# dsbC Thiol:disulfide interchange protein in Pseudomonas putida

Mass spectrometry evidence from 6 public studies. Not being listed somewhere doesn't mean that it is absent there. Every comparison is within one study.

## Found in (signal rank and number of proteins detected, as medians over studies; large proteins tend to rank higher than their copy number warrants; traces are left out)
  cultured cells | #1300 of 2600 (5 studies, 1300 to 1600)

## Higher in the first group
  engineered Pseudomonas putida KT2440 strain grown in M9 minimal medium | L-malate added to D-alanine vs D-alanine alone | 2.7-fold (n=3)
  Pseudomonas putida KT2440 cells in early exponential growth | 0.2 mM NaF vs no NaF in crcB deletion | 1.6-fold (n=3)

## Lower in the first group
  engineered Pseudomonas putida KT2440 strain grown in M9 minimal medium | p-coumarate added to D-alanine and L-malate vs D-alanine and L-malate alone | 1.7-fold (n=3)
  Pseudomonas putida KT2440 engineered strain 2595 | 24 h vs 8 h in deepwell plates | 2-fold (n=3)
  Pseudomonas putida KT2440 engineered strain 2595 | 48 h vs 8 h in deepwell plates | 2.4-fold (n=3)